**Macaca mulatta RGN (Regucalcin) [F7CQV0]**

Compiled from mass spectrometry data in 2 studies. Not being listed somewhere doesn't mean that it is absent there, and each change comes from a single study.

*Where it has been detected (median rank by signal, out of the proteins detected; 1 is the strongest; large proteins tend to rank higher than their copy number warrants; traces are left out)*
pancreas; no. 250 of 5300 (1 study)
adrenal gland; no. 590 of 7100 (1 study)
kidney; no. 550 of 5900 (1 study)
liver; no. 740 of 4900 (1 study)
thyroid gland; no. 1200 of 5000 (1 study)
hypothalamus; no. 1400 of 6100 (1 study)
lung; no. 1400 of 6200 (1 study)
heart; no. 1400 of 3300 (1 study)
supramarginal gyrus; no. 1900 of 6200 (1 study)
superior temporal gyrus; no. 2000 of 6000 (1 study)
seminal plasma; no. 1100 of 1600 (1 study)
pituitary gland; no. 2400 of 7200 (1 study)
frontal pole; no. 2300 of 6000 (1 study)
ovary; no. 2300 of 4400 (1 study)
duodenum; no. 2700 of 5900 (1 study)
stomach; no. 3000 of 6600 (1 study)
carotid artery; no. 2500 of 4500 (1 study)
fallopian tube; no. 3000 of 6400 (1 study)
ileocecum; no. 2800 of 5300 (1 study)
hippocampus; no. 3400 of 5800 (1 study)
uterus; no. 3100 of 4800 (1 study)
aortic arch; no. 3400 of 4800 (1 study)
skin of back; no. 3600 of 5300 (1 study)